== COG8 (Conserved oligomeric Golgi complex subunit 8) in Arabidopsis thaliana ==

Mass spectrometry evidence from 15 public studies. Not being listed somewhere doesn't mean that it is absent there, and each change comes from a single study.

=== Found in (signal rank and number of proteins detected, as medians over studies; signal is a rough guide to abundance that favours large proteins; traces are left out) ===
• cell suspension culture [#1700 of 4800 (1 study)]
• leaf epidermis [#2200 of 3700 (1 study)]
• whole plant [#3400 of 8400 (2 studies, 2600 to 4100)]
• root [#3100 of 7100 (4 studies, 2300 to 4900)]
• seedling [#2700 of 5000 (4 studies, 1500 to 3200)]
• seed [#4300 of 7800 (1 study)]

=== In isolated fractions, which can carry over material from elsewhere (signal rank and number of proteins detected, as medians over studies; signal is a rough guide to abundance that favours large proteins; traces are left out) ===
• seed, polysomes [#980 of 6400 (1 study)]
• chloroplasts [#1100 of 3700 (1 study)]
• seed, monosomes [#1700 of 5900 (1 study)]

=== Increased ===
• Arabidopsis thaliana plants; nitrogen starvation vs control with nitrogen, in atg7 knockout: 1.5× (n=4)

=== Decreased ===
• Arabidopsis thaliana Col-0 plants; carbon starvation vs control with carbon: 3× (n=4)
• Arabidopsis thaliana plants; carbon starvation vs control with carbon, in atg5 knockout: 3× (n=4)